== Acetylglutamate kinase (argB), Pseudomonas aeruginosa ==

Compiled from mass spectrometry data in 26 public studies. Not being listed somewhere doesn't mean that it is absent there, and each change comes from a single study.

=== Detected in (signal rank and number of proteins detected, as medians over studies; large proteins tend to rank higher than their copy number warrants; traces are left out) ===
intracellular in epithelial cells (Pseudomonas aeruginosa with Homo sapiens) [#570 of 4200 (1 study)]
cultured cells [#620 of 2600 (20 studies, middle half 500 to 800)]
cultured cells (Pseudomonas aeruginosa with Pseudomonas phage WCHPA-P1) [#800 of 3400 (1 study)]
cultured cells (Pseudomonas aeruginosa with Pseudomonas phage phiKZ) [#1000 of 3000 (2 studies)]

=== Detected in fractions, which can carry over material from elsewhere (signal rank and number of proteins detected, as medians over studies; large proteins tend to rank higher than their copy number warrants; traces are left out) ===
cultured cells, soluble fraction [#470 of 2200 (1 study)]
cultured cells, membranes [#700 of 3600 (1 study)]

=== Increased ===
Pseudomonas aeruginosa PA14 cultures; SsoPox W263I lactonase vs inactive SsoPox 5A8: 9× (n=4)
Pseudomonas aeruginosa PA14 liquid cultures; 3 h vs 1 h of growth: 1.7× (n=4)
Pseudomonas aeruginosa PA14 liquid cultures; 6 h vs 1 h of growth: 1.6× (n=4)
Pseudomonas aeruginosa PA14 liquid cultures; 10 h vs 1 h of growth: 1.7× (n=4)